**CELE_T13F3.6 T20D4.11-like domain-containing protein in Caenorhabditis elegans [O18089]**

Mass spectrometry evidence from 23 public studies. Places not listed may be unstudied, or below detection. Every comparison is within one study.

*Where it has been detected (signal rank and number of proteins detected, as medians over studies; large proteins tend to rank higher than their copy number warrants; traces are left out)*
  whole organism | no. 410 of 4100 (6 studies, 220 to 1300)
  whole body | no. 390 of 3300 (8 studies, middle half 300 to 660)
  whole animal | no. 660 of 4300 (3 studies, 350 to 1000)
  adult worm | no. 470 of 2100 (1 study)
  dauer larva | no. 1100 of 3100 (1 study)
  intestine | no. 1000 of 2100 (1 study)
  gonad | no. 1400 of 2500 (1 study)
  young adult | no. 2700 of 5200 (2 studies, 2100 to 3400)

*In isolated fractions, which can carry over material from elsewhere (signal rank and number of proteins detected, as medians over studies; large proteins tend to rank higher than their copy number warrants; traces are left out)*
  whole-animal lysate, soluble fraction | no. 690 of 4000 (1 study)

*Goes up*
  single whole adult Caenorhabditis elegans worms | adult day 5 vs adult day 1 | 1.6× (n=11)

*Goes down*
  single whole adult Caenorhabditis elegans worms | adult day 10 vs adult day 5 | 2.1× (n=10)
  whole daf-2(e1370) mutant Caenorhabditis elegans larvae | L3 larvae (exiting dauer) vs dauer larvae | quantified only in dauer (n=3)
  whole Caenorhabditis elegans worms | ufd-3 mutant vs wild type | 5.2× (n=3)
  whole adult C. elegans worms | day 15 vs day 1 of adulthood, wild type | 2.1× (n=4)
  whole adult Caenorhabditis elegans wild-type N2 worms | Pseudomonas aeruginosa PA14 infection vs E. coli OP50 in wild-type worms | 3× (n=5)
  whole adult Caenorhabditis elegans npr-8 mutant worms | Pseudomonas aeruginosa PA14 infection vs E. coli OP50 in npr-8 mutant worms | 9.4× (n=5)
  young adult Caenorhabditis elegans worms | vhl-1(ok161) mutant vs wild type | 5.4× (n=3)
  whole 4-day-old adult Caenorhabditis elegans EG1285 unc-47p::GFP GABAergic reporter worms | 200 µg/mL silica nanoparticles vs water mock control | 1.7× (n=6)